**Cardiolipins, coenzyme Q and dolichols in histologically normal human liver**

Histologically normal liver biopsies from adult surgical patients were extracted with a Bligh and Dyer method. A targeted LC-MS/MS panel then measured three lipid types: cardiolipins, the signature phospholipids of the inner mitochondrial membrane; coenzyme Q, an electron carrier of the respiratory chain; and dolichols, long polyprenols that carry the sugar chains used in protein N-glycosylation.

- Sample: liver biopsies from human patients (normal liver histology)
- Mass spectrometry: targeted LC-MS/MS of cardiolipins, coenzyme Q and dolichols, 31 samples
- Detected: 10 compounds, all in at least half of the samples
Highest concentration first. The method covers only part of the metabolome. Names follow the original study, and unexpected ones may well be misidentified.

rank	compound	detected_in
1	Coenzyme Q10	31/31
2	CL 72:8	31/31
3	Dolichol-19	30/31
4	Dolichol-20	30/31
5	Dolichol-18	30/31
6	CL 74:7	31/31
7	Coenzyme Q9	31/31
8	CL 70:7	31/31
9	Dolichol-17	30/31
10	CL 74:8	31/31

Coenzyme Q10 far exceeds coenzyme Q9, as expected for human tissue, in which the ten-isoprene form predominates. Among cardiolipins, highly unsaturated species such as CL 72:8 lead; these are likely rich in linoleic acid, which dominates mammalian cardiolipin. Dolichols with 18 to 20 isoprene units are the main forms detected.